A0A286XJE0 – Ig-like domain-containing protein, Cavia porcellus

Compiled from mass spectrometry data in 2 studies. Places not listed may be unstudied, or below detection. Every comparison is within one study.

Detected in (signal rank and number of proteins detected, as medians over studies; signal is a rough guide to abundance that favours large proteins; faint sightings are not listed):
sclera; rank 760 of 6100 (1 study)
cochlea; rank 430 of 1300 (1 study)
choroid; rank 3100 of 6700 (1 study)
retina; rank 3400 of 6600 (1 study)